Saccharomyces cerevisiae VPS29 – Vacuolar protein sorting-associated protein 29

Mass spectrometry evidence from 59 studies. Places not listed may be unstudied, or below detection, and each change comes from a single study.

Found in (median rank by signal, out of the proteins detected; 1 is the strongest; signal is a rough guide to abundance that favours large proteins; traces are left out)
* cultured cells: #1600 of 3500 (55 studies, middle half 1400 to 1900)
* meiotic cells: #1500 of 2600 (1 study)

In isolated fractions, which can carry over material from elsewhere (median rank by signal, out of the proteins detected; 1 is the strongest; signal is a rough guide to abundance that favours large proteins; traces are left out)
* cultured cells, 78,000 g pellet: #750 of 2800 (1 study)
* cultured cells, crude membranes: #850 of 3500 (1 study)
* cultured cells, 24,000 g pellet: #860 of 3400 (1 study)
* cultured cells, 12,000 g pellet: #1000 of 3600 (1 study)

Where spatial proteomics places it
* cytosol: yeast cells

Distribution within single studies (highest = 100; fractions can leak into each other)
* fractions of cultured cells: crude membranes 100, whole 74, carbonate-washed membranes 21, ER membranes, Rtn1 immunoisolation 21
* fractions of cultured cells: 24,000 g pellet 100, 78,000 g pellet 97, 12,000 g pellet 96, 6,000 g pellet 77, down to cytosol 39

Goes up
* Saccharomyces cerevisiae chemostat cultures at dilution rate 0.2 per hour; nitrogen limitation (C/N 50) vs carbon limitation: 1.5× (n=2)
* Saccharomyces cerevisiae cells; 37 °C for 60 min vs 25 °C, Hsf1-depleted Msn2/4-deleted cells: 2.6× (n=3)
* Saccharomyces cerevisiae cells; Hsf1 depletion with Msn2/Msn4 deletion vs wild type, at 37 °C for 60 min: 2.2× (n=3)
* diploid SK1 budding yeast cells; 10 h vs 0 h in sporulation medium: 1.6× (n=3)
* mitochondria isolated from Saccharomyces cerevisiae YPH499 cells; 37 °C vs 23 °C in wild type: 1.7× (n=4)

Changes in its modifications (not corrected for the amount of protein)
* S205 phosphorylation (P38759): Saccharomyces cerevisiae cells grown in synthetic dextrose complete medium; rapamycin for 1 h vs untreated, in npr1 deletion cells: 3.5× lower (n=3)
* S205 phosphorylation (P38759): Saccharomyces cerevisiae wild-type cells grown in synthetic dextrose complete medium; nitrogen starvation vs exponential growth, wild type: 3.6× lower (n=6)